Riok1 (Serine/threonine-protein kinase RIO1) in Rattus norvegicus

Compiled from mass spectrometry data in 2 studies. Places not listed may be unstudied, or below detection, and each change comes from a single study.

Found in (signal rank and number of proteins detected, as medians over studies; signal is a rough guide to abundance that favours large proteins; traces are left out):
- heart primordium	#3200 of 7200 (1 study)
- INS-1E cells	#4500 of 10000 (1 study)
- primitive heart tube	#3900 of 7100 (1 study)

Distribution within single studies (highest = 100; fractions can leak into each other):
- fractions of INS-1E cells: cytoplasm 100, whole 40, membranes 16, nucleus 11

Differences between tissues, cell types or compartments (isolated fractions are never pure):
- cytoplasm vs total lysate — Rattus norvegicus INS-1E cells — 1.7x higher (n=3)
- membrane fraction vs total lysate — Rattus norvegicus INS-1E cells — 3x lower (n=3)
- nucleus vs total lysate — Rattus norvegicus INS-1E cells — 3.7x lower (n=3)